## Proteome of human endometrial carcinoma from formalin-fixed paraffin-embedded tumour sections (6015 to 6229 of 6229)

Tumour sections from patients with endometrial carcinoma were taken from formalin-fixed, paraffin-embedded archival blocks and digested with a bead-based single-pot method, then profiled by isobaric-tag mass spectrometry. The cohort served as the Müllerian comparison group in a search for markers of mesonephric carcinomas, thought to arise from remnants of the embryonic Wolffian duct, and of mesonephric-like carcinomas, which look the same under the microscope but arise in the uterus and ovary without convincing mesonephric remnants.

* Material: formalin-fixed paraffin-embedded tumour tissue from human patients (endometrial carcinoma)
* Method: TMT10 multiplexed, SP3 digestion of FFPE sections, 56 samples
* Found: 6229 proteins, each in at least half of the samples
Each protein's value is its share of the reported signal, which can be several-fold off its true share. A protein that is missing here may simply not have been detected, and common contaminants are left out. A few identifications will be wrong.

6015. ABCB1 – ATP-dependent translocase ABCB1 [P08183] [6.2 ppm, found in 32 of 56]
6016. ATXN7L3B – Ataxin-7-like protein 3B [Q96GX2] [6.2 ppm, found in 40 of 56]
6017. FCHSD1 – F-BAR and double SH3 domains protein 1 [Q86WN1] [6.2 ppm, found in 32 of 56]
6018. VILL – Villin-like protein [O15195] [6.1 ppm, found in 40 of 56]
6019. NCOA7 – Nuclear receptor coactivator 7 [Q8NI08] [6.1 ppm, found in 40 of 56]
6020. RCCD1 – RCC1 domain-containing protein 1 [A6NED2] [6.1 ppm, found in 40 of 56]
6021. PPP2R5C – Serine/threonine-protein phosphatase 2A 56 kDa regulatory subunit gamma isoform [Q13362] [6 ppm, found in 32 of 56]
6022. KLHDC10 – Kelch domain-containing protein 10 [Q6PID8] [6 ppm, found in 39 of 56]
6023. FUT6 – 4-galactosyl-N-acetylglucosaminide 3-alpha-L-fucosyltransferase FUT6 [P51993] [6 ppm, found in 32 of 56]
6024. SH3BP5L – SH3 domain-binding protein 5-like [Q7L8J4] [6 ppm, found in 32 of 56]
6025. PCTP – Phosphatidylcholine transfer protein [Q9UKL6] [6 ppm, found in 32 of 56]
6026. FCN1 – Ficolin-1 [O00602] [5.9 ppm, found in 33 of 56]
6027. USP36 – Ubiquitin carboxyl-terminal hydrolase 36 [Q9P275] [5.9 ppm, found in 32 of 56]
6028. WASF1 – Actin-binding protein WASF1 [Q92558] [5.9 ppm, found in 40 of 56]
6029. LSAMP – Limbic system-associated membrane protein [Q13449] [5.9 ppm, found in 32 of 56]
6030. RECQL5 – ATP-dependent DNA helicase Q5 [O94762] [5.9 ppm, found in 32 of 56]
6031. SLIT2 – Slit homolog 2 protein [O94813] [5.8 ppm, found in 32 of 56]
6032. NSMCE4A – Non-structural maintenance of chromosomes element 4 homolog A [Q9NXX6] [5.8 ppm, found in 32 of 56]
6033. MRPL49 – Large ribosomal subunit protein mL49 [Q13405] [5.8 ppm]
6034. ATG2B – Autophagy-related protein 2 homolog B [Q96BY7] [5.8 ppm, found in 32 of 56]
6035. GULP1 – PTB domain-containing engulfment adapter protein 1 [Q9UBP9] [5.8 ppm, found in 32 of 56]
6036. FGD3 – FYVE, RhoGEF and PH domain-containing protein 3 [Q5JSP0] [5.8 ppm, found in 40 of 56]
6037. IGHD – Immunoglobulin heavy constant delta [P01880] [5.8 ppm, found in 32 of 56]
6038. PIP5K1A – Phosphatidylinositol 4-phosphate 5-kinase type-1 alpha [Q99755] [5.8 ppm, found in 32 of 56]
6039. SARM1 – NAD(+) hydrolase SARM1 [Q6SZW1] [5.7 ppm, found in 32 of 56]
6040. AKR1C2 – Aldo-keto reductase family 1 member C2 [P52895] [5.7 ppm, found in 32 of 56]
6041. SGCE – Epsilon-sarcoglycan [O43556] [5.7 ppm, found in 32 of 56]
6042. ITM2C – Integral membrane protein 2C [Q9NQX7] [5.7 ppm, found in 32 of 56]
6043. SAMD9L – Sterile alpha motif domain-containing protein 9-like [Q8IVG5] [5.7 ppm, found in 32 of 56]
6044. TIMM13 – Mitochondrial import inner membrane translocase subunit Tim13 [Q9Y5L4] [5.7 ppm, found in 40 of 56]
6045. NHSL2 – NHS-like protein 2 [Q5HYW2] [5.7 ppm, found in 32 of 56]
6046. RUFY2 – RUN and FYVE domain-containing protein 2 [Q8WXA3] [5.7 ppm, found in 40 of 56]
6047. PDE4D – 3',5'-cyclic-AMP phosphodiesterase 4D [Q08499] [5.7 ppm, found in 32 of 56]
6048. MED15 – Mediator of RNA polymerase II transcription subunit 15 [Q96RN5] [5.7 ppm, found in 40 of 56]
6049. EVI5 – Ecotropic viral integration site 5 protein homolog [O60447] [5.6 ppm, found in 32 of 56]
6050. CROT – Peroxisomal carnitine O-octanoyltransferase [Q9UKG9] [5.6 ppm, found in 32 of 56]
6051. SLIT3 – Slit homolog 3 protein [O75094] [5.6 ppm, found in 40 of 56]
6052. INPP5F – Phosphatidylinositide phosphatase SAC2 [Q9Y2H2] [5.6 ppm, found in 48 of 56]
6053. NISCH – Nischarin [Q9Y2I1] [5.6 ppm, found in 32 of 56]
6054. GLRX5 – Glutaredoxin-related protein 5, mitochondrial [Q86SX6] [5.5 ppm, found in 40 of 56]
6055. HMCN1 – Hemicentin-1 [Q96RW7] [5.5 ppm, found in 32 of 56]
6056. LCK – Tyrosine-protein kinase Lck [P06239] [5.5 ppm, found in 32 of 56]
6057. S100A14 – Protein S100-A14 [Q9HCY8] [5.5 ppm, found in 40 of 56]
6058. UBE2R2 – Ubiquitin-conjugating enzyme E2 R2 [Q712K3] [5.5 ppm, found in 32 of 56]
6059. COQ5 – 2-methoxy-6-polyprenyl-1,4-benzoquinol methylase, mitochondrial [Q5HYK3] [5.5 ppm, found in 40 of 56]
6060. CFAP43 – Cilia- and flagella-associated protein 43 [Q8NDM7] [5.5 ppm, found in 32 of 56]
6061. CNPY4 – Protein canopy homolog 4 [Q8N129] [5.5 ppm, found in 32 of 56]
6062. USP13 – Ubiquitin carboxyl-terminal hydrolase 13 [Q92995] [5.5 ppm, found in 32 of 56]
6063. MSI1 – RNA-binding protein Musashi homolog 1 [O43347] [5.4 ppm, found in 32 of 56]
6064. ZEB1 – Zinc finger E-box-binding homeobox 1 [P37275] [5.4 ppm, found in 32 of 56]
6065. ITPKC – Inositol-trisphosphate 3-kinase C [Q96DU7] [5.4 ppm]
6066. WDR74 – WD repeat-containing protein 74 [Q6RFH5] [5.4 ppm, found in 40 of 56]
6067. CEPT1 – Choline/ethanolaminephosphotransferase 1 [Q9Y6K0] [5.4 ppm, found in 32 of 56]
6068. TMCC3 – Transmembrane and coiled-coil domain protein 3 [Q9ULS5] [5.4 ppm, found in 32 of 56]
6069. CTU1 – Cytoplasmic tRNA 2-thiolation protein 1 [Q7Z7A3] [5.4 ppm, found in 40 of 56]
6070. TMED5 – Transmembrane emp24 domain-containing protein 5 [Q9Y3A6] [5.4 ppm, found in 32 of 56]
6071. PIEZO1 – Piezo-type mechanosensitive ion channel component 1 [Q92508] [5.4 ppm, found in 32 of 56]
6072. CALB2 – Calretinin [P22676] [5.3 ppm, found in 32 of 56]
6073. RETREG2 – Reticulophagy regulator 2 [Q8NC44] [5.3 ppm, found in 48 of 56]
6074. IGHV5-51 – Immunoglobulin heavy variable 5-51 [A0A0C4DH38] [5.3 ppm, found in 40 of 56]
6075. ZBTB2 – Zinc finger and BTB domain-containing protein 2 [Q8N680] [5.3 ppm, found in 32 of 56]
6076. SLBP – Histone RNA hairpin-binding protein [Q14493] [5.3 ppm, found in 32 of 56]
6077. TLE5 – TLE family member 5 [Q08117] [5.3 ppm, found in 48 of 56]
6078. RFX3 – Transcription factor RFX3 [P48380] [5.2 ppm, found in 32 of 56]
6079. GON4L – GON-4-like protein [Q3T8J9] [5.2 ppm, found in 32 of 56]
6080. ATP6V0A2 – V-type proton ATPase 116 kDa subunit a 2 [Q9Y487] [5.2 ppm, found in 32 of 56]
6081. LYPD3 – Ly6/PLAUR domain-containing protein 3 [O95274] [5.2 ppm, found in 32 of 56]
6082. ANO6 – Anoctamin-6 [Q4KMQ2] [5.2 ppm, found in 32 of 56]
6083. HMGCR – 3-hydroxy-3-methylglutaryl-coenzyme A reductase [P04035] [5.2 ppm, found in 32 of 56]
6084. TRMU – Mitochondrial tRNA-specific 2-thiouridylase 1 [O75648] [5.1 ppm, found in 32 of 56]
6085. HGFAC – Hepatocyte growth factor activator serine protease [Q04756] [5.1 ppm, found in 32 of 56]
6086. ABCB8 – Mitochondrial potassium channel ATP-binding subunit [Q9NUT2] [5.1 ppm, found in 32 of 56]
6087. PLAUR – Urokinase plasminogen activator surface receptor [Q03405] [5.1 ppm, found in 32 of 56]
6088. MON1B – Vacuolar fusion protein MON1 homolog B [Q7L1V2] [5.1 ppm, found in 40 of 56]
6089. BCCIP – BRCA2 and CDKN1A-interacting protein [Q9P287] [5.1 ppm, found in 32 of 56]
6090. TPST1 – Protein-tyrosine sulfotransferase 1 [O60507] [5.1 ppm, found in 32 of 56]
6091. HMBOX1 – Homeobox-containing protein 1 [Q6NT76] [5.1 ppm, found in 32 of 56]
6092. IGKV2-30 – Immunoglobulin kappa variable 2-30 [P06310] [5.1 ppm, found in 32 of 56]
6093. PAMR1 – Inactive serine protease PAMR1 [Q6UXH9] [5 ppm, found in 32 of 56]
6094. CCNB1 – G2/mitotic-specific cyclin-B1 [P14635] [5 ppm, found in 32 of 56]
6095. ANAPC4 – Anaphase-promoting complex subunit 4 [Q9UJX5] [5 ppm, found in 32 of 56]
6096. INTS5 – Integrator complex subunit 5 [Q6P9B9] [5 ppm, found in 48 of 56]
6097. MRPL23 – Large ribosomal subunit protein uL23m [Q16540] [5 ppm, found in 32 of 56]
6098. CMTR2 – Cap-specific mRNA (nucleoside-2'-O-)-methyltransferase 2 [Q8IYT2] [5 ppm, found in 32 of 56]
6099. POLI – DNA polymerase iota [Q9UNA4] [5 ppm, found in 32 of 56]
6100. IGHV3-9 – Immunoglobulin heavy variable 3-9 [P01782] [5 ppm, found in 32 of 56]
6101. VGLL4 – Transcription cofactor vestigial-like protein 4 [Q14135] [4.9 ppm, found in 32 of 56]
6102. DNTTIP1 – Deoxynucleotidyltransferase terminal-interacting protein 1 [Q9H147] [4.9 ppm, found in 32 of 56]
6103. COPZ2 – Coatomer subunit zeta-2 [Q9P299] [4.9 ppm, found in 32 of 56]
6104. NELFCD – Negative elongation factor C/D [Q8IXH7] [4.9 ppm, found in 32 of 56]
6105. MTERF4 – Transcription termination factor 4, mitochondrial [Q7Z6M4] [4.9 ppm, found in 32 of 56]
6106. TTI2 – TELO2-interacting protein 2 [Q6NXR4] [4.9 ppm, found in 32 of 56]
6107. BRD7 – Bromodomain-containing protein 7 [Q9NPI1] [4.8 ppm, found in 32 of 56]
6108. BIRC2 – Baculoviral IAP repeat-containing protein 2 [Q13490] [4.8 ppm, found in 40 of 56]
6109. PPP1R14B – Protein phosphatase 1 regulatory subunit 14B [Q96C90] [4.8 ppm, found in 40 of 56]
6110. IBTK – Inhibitor of Bruton tyrosine kinase [Q9P2D0] [4.8 ppm, found in 32 of 56]
6111. TSPO – Translocator protein [P30536] [4.8 ppm, found in 31 of 56]
6112. MNAT1 – CDK-activating kinase assembly factor MAT1 [P51948] [4.8 ppm, found in 32 of 56]
6113. OSCP1 – Protein OSCP1 [Q8WVF1] [4.8 ppm, found in 32 of 56]
6114. NUDT18 – 8-oxo-dGDP phosphatase NUDT18 [Q6ZVK8] [4.8 ppm, found in 32 of 56]
6115. TSC22D2 – TSC22 domain family protein 2 [O75157] [4.8 ppm, found in 40 of 56]
6116. HECTD4 – Probable E3 ubiquitin-protein ligase HECTD4 [Q9Y4D8] [4.8 ppm, found in 32 of 56]
6117. BBS2 – BBSome complex member BBS2 [Q9BXC9] [4.8 ppm, found in 32 of 56]
6118. GINS3 – DNA replication complex GINS protein PSF3 [Q9BRX5] [4.7 ppm, found in 32 of 56]
6119. SDK2 – Protein sidekick-2 [Q58EX2] [4.7 ppm, found in 32 of 56]
6120. MMGT1 – ER membrane protein complex subunit 5 [Q8N4V1] [4.7 ppm, found in 32 of 56]
6121. EPM2A – Laforin [O95278] [4.7 ppm, found in 32 of 56]
6122. HCFC2 – Host cell factor 2 [Q9Y5Z7] [4.7 ppm, found in 32 of 56]
6123. WWTR1 – WW domain-containing transcription regulator protein 1 [Q9GZV5] [4.7 ppm, found in 40 of 56]
6124. AMBRA1 – Activating molecule in BECN1-regulated autophagy protein 1 [Q9C0C7] [4.7 ppm, found in 32 of 56]
6125. CACTIN – Splicing factor Cactin [Q8WUQ7] [4.6 ppm, found in 40 of 56]
6126. SPC24 – Kinetochore protein Spc24 [Q8NBT2] [4.6 ppm, found in 32 of 56]
6127. DCDC2 – Doublecortin domain-containing protein 2 [Q9UHG0] [4.6 ppm, found in 32 of 56]
6128. MYO10 – Unconventional myosin-X [Q9HD67] [4.6 ppm, found in 32 of 56]
6129. ARL14EP – ARL14 effector protein [Q8N8R7] [4.6 ppm, found in 32 of 56]
6130. BICDL2 – BICD family-like cargo adapter 2 [A1A5D9] [4.6 ppm, found in 32 of 56]
6131. PARD3B – Partitioning defective 3 homolog B [Q8TEW8] [4.6 ppm, found in 32 of 56]
6132. DNM1 – Dynamin-1 [Q05193] [4.6 ppm, found in 32 of 56]
6133. GDPD1 – Lysophospholipase D GDPD1 [Q8N9F7] [4.6 ppm, found in 32 of 56]
6134. CCNT2 – Cyclin-T2 [O60583] [4.6 ppm, found in 32 of 56]
6135. GNA14 – Guanine nucleotide-binding protein subunit alpha-14 [O95837] [4.5 ppm, found in 48 of 56]
6136. PDCD6 – Programmed cell death protein 6 [O75340] [4.5 ppm, found in 40 of 56]
6137. ECT2 – Protein ECT2 [Q9H8V3] [4.5 ppm, found in 32 of 56]
6138. IGHV3-72 – Immunoglobulin heavy variable 3-72 [A0A0B4J1Y9] [4.5 ppm, found in 32 of 56]
6139. LEFTY2 – Left-right determination factor 2 [O00292] [4.5 ppm, found in 32 of 56]
6140. MRTFA – Myocardin-related transcription factor A [Q969V6] [4.5 ppm, found in 32 of 56]
6141. ALOX15 – Polyunsaturated fatty acid lipoxygenase ALOX15 [P16050] [4.5 ppm, found in 31 of 56]
6142. COMMD4 – COMM domain-containing protein 4 [Q9H0A8] [4.5 ppm, found in 32 of 56]
6143. PIP4P2 – Type 2 phosphatidylinositol 4,5-bisphosphate 4-phosphatase [Q8N4L2] [4.5 ppm, found in 48 of 56]
6144. GYPC – Glycophorin-C [P04921] [4.5 ppm, found in 32 of 56]
6145. APOC2 – Apolipoprotein C-II [P02655] [4.4 ppm, found in 32 of 56]
6146. MRC1 – Macrophage mannose receptor 1 [P22897] [4.4 ppm, found in 32 of 56]
6147. ARHGAP9 – Rho GTPase-activating protein 9 [Q9BRR9] [4.4 ppm, found in 32 of 56]
6148. OFD1 – Centriole and centriolar satellite protein OFD1 [O75665] [4.4 ppm, found in 32 of 56]
6149. DUSP12 – Dual specificity protein phosphatase 12 [Q9UNI6] [4.4 ppm, found in 32 of 56]
6150. HAUS4 – HAUS augmin-like complex subunit 4 [Q9H6D7] [4.4 ppm, found in 32 of 56]
6151. MAP3K4 – Mitogen-activated protein kinase kinase kinase 4 [Q9Y6R4] [4.3 ppm, found in 32 of 56]
6152. LRP10 – Low-density lipoprotein receptor-related protein 10 [Q7Z4F1] [4.3 ppm, found in 47 of 56]
6153. FHIP1B – FHF complex subunit HOOK-interacting protein 1B [Q8N612] [4.3 ppm, found in 32 of 56]
6154. VAMP4 – Vesicle-associated membrane protein 4 [O75379] [4.3 ppm, found in 40 of 56]
6155. BCL7B – B-cell CLL/lymphoma 7 protein family member B [Q9BQE9] [4.2 ppm, found in 32 of 56]
6156. NOP10 – H/ACA ribonucleoprotein complex subunit 3 [Q9NPE3] [4.2 ppm, found in 32 of 56]
6157. ARHGAP8 – Rho GTPase-activating protein 8 [P85298] [4.2 ppm, found in 32 of 56]
6158. NDRG4 – Protein NDRG4 [Q9ULP0] [4.2 ppm, found in 32 of 56]
6159. WDR54 – WD repeat-containing protein 54 [Q9H977] [4.2 ppm, found in 32 of 56]
6160. CNTNAP1 – Contactin-associated protein 1 [P78357] [4.2 ppm, found in 32 of 56]
6161. EEF2K – Eukaryotic elongation factor 2 kinase [O00418] [4.2 ppm, found in 32 of 56]
6162. TRADD – Tumor necrosis factor receptor type 1-associated DEATH domain protein [Q15628] [4.1 ppm, found in 32 of 56]
6163. TSEN54 – tRNA-splicing endonuclease subunit Sen54 [Q7Z6J9] [4.1 ppm, found in 40 of 56]
6164. MTRR – Methionine synthase reductase [Q9UBK8] [4.1 ppm, found in 32 of 56]
6165. SACS – Sacsin [Q9NZJ4] [4.1 ppm, found in 32 of 56]
6166. ACTBL2 – Beta-actin-like protein 2 [Q562R1] [4.1 ppm, found in 36 of 56]
6167. KLHL14 – Kelch-like protein 14 [Q9P2G3] [4.1 ppm, found in 32 of 56]
6168. WASH6P – WAS protein family homolog 6 [Q9NQA3] [4 ppm]
6169. FASTKD2 – FAST kinase domain-containing protein 2, mitochondrial [Q9NYY8] [4 ppm, found in 32 of 56]
6170. CDH6 – Cadherin-6 [P55285] [4 ppm, found in 32 of 56]
6171. IGKV6-21 – Immunoglobulin kappa variable 6-21 [A0A0C4DH24] [4 ppm, found in 32 of 56]
6172. WDR19 – WD repeat-containing protein 19 [Q8NEZ3] [4 ppm, found in 32 of 56]
6173. DENND4A – C-myc promoter-binding protein [Q7Z401] [3.9 ppm, found in 32 of 56]
6174. MMP10 – Stromelysin-2 [P09238] [3.9 ppm, found in 32 of 56]
6175. WASHC2C – WASH complex subunit 2C [Q9Y4E1] [3.9 ppm, found in 32 of 56]
6176. UBR2 – E3 ubiquitin-protein ligase UBR2 [Q8IWV8] [3.9 ppm, found in 32 of 56]
6177. ZBTB11 – Zinc finger and BTB domain-containing protein 11 [O95625] [3.9 ppm, found in 32 of 56]
6178. CALHM6 – Calcium homeostasis modulator protein 6 [Q5R3K3] [3.9 ppm, found in 32 of 56]
6179. GIMAP8 – GTPase IMAP family member 8 [Q8ND71] [3.8 ppm, found in 32 of 56]
6180. FRY – Protein furry homolog [Q5TBA9] [3.8 ppm, found in 32 of 56]
6181. TMEM160 – Transmembrane protein 160 [Q9NX00] [3.8 ppm, found in 32 of 56]
6182. BRCA2 – Breast cancer type 2 susceptibility protein [P51587] [3.7 ppm, found in 32 of 56]
6183. CHTF18 – Chromosome transmission fidelity protein 18 homolog [Q8WVB6] [3.7 ppm, found in 32 of 56]
6184. RNF7 – RING-box protein 2 [Q9UBF6] [3.7 ppm, found in 32 of 56]
6185. GAMT – Guanidinoacetate N-methyltransferase [Q14353] [3.7 ppm, found in 32 of 56]
6186. EDEM3 – ER degradation-enhancing alpha-mannosidase-like protein 3 [Q9BZQ6] [3.6 ppm, found in 32 of 56]
6187. C6orf89 – Bombesin receptor-activated protein C6orf89 [Q6UWU4] [3.6 ppm, found in 32 of 56]
6188. ELMO3 – Engulfment and cell motility protein 3 [Q96BJ8] [3.5 ppm, found in 32 of 56]
6189. FLT1 – Vascular endothelial growth factor receptor 1 [P17948] [3.5 ppm, found in 32 of 56]
6190. MGP – Matrix Gla protein [P08493] [3.5 ppm, found in 32 of 56]
6191. FANCI – Fanconi anemia group I protein [Q9NVI1] [3.5 ppm, found in 32 of 56]
6192. THY1 – Thy-1 membrane glycoprotein [P04216] [3.4 ppm, found in 40 of 56]
6193. LPXN – Leupaxin [O60711] [3.4 ppm, found in 32 of 56]
6194. TMEM238 – Transmembrane protein 238 [C9JI98] [3.4 ppm, found in 40 of 56]
6195. CACUL1 – CDK2-associated and cullin domain-containing protein 1 [Q86Y37] [3.4 ppm, found in 32 of 56]
6196. CDK17 – Cyclin-dependent kinase 17 [Q00537] [3.4 ppm, found in 31 of 56]
6197. ZNF292 – Zinc finger protein 292 [O60281] [3.3 ppm, found in 32 of 56]
6198. PCSK1N – ProSAAS [Q9UHG2] [3.2 ppm, found in 45 of 56]
6199. FLVCR1 – Choline/ethanolamine transporter FLVCR1 [Q9Y5Y0] [3.2 ppm, found in 39 of 56]
6200. KAT2B – Histone acetyltransferase KAT2B [Q92831] [3.2 ppm, found in 32 of 56]
6201. GPR89B – Golgi pH regulator B [P0CG08] [3.2 ppm, found in 40 of 56]
6202. MELTF – Melanotransferrin [P08582] [3.2 ppm, found in 32 of 56]
6203. PPP1R14C – Protein phosphatase 1 regulatory subunit 14C [Q8TAE6] [3.1 ppm, found in 43 of 56]
6204. TSC22D3 – TSC22 domain family protein 3 [Q99576] [3.1 ppm, found in 32 of 56]
6205. LNX2 – Ligand of Numb protein X 2 [Q8N448] [3 ppm, found in 32 of 56]
6206. LGALSL – Galectin-related protein [Q3ZCW2] [3 ppm, found in 32 of 56]
6207. MET – Hepatocyte growth factor receptor [P08581] [2.9 ppm, found in 32 of 56]
6208. RAC3 – Ras-related C3 botulinum toxin substrate 3 [P60763] [2.9 ppm, found in 48 of 56]
6209. ALKBH4 – Alpha-ketoglutarate-dependent dioxygenase alkB homolog 4 [Q9NXW9] [2.8 ppm, found in 40 of 56]
6210. STEAP4 – Metalloreductase STEAP4 [Q687X5] [2.7 ppm, found in 32 of 56]
6211. PSEN1 – Presenilin-1 [P49768] [2.7 ppm, found in 32 of 56]
6212. KDM6A – Lysine-specific demethylase 6A [O15550] [2.7 ppm, found in 32 of 56]
6213. ERICH5 – Glutamate-rich protein 5 [Q6P6B1] [2.6 ppm, found in 31 of 56]
6214. UBQLN1 – Ubiquilin-1 [Q9UMX0] [2.6 ppm, found in 31 of 56]
6215. NUDT14 – Uridine diphosphate glucose pyrophosphatase NUDT14 [O95848] [2.5 ppm, found in 32 of 56]
6216. ANGPTL2 – Angiopoietin-related protein 2 [Q9UKU9] [2.5 ppm, found in 32 of 56]
6217. PHF12 – PHD finger protein 12 [Q96QT6] [2.5 ppm, found in 31 of 56]
6218. TAF2 – Transcription initiation factor TFIID subunit 2 [Q6P1X5] [2.4 ppm, found in 32 of 56]
6219. MICU2 – Calcium uptake protein 2, mitochondrial [Q8IYU8] [2.4 ppm, found in 31 of 56]
6220. INPP4A – Inositol polyphosphate-4-phosphatase type I A [Q96PE3] [2.2 ppm, found in 32 of 56]
6221. TMEM237 – Transmembrane protein 237 [Q96Q45] [2.1 ppm, found in 32 of 56]
6222. IGKV3D-15 – Immunoglobulin kappa variable 3D-15 [A0A087WSY6] [2.1 ppm, found in 32 of 56]
6223. CFD – Complement factor D [P00746] [1.9 ppm, found in 32 of 56]
6224. MRPS21 – Small ribosomal subunit protein bS21m [P82921] [1.8 ppm, found in 32 of 56]
6225. VWA5B2 – von Willebrand factor A domain-containing protein 5B2 [Q8N398] [1.8 ppm, found in 32 of 56]
6226. RCOR2 – REST corepressor 2 [Q8IZ40] [1.6 ppm, found in 32 of 56]
6227. CMYA5 – Cardiomyopathy-associated protein 5 [Q8N3K9] [1.4 ppm, found in 31 of 56]
6228. PRF1 – Perforin-1 [P14222] [1.3 ppm, found in 29 of 56]
6229. GREM1 – Gremlin-1 [O60565] [1.3 ppm, found in 40 of 56]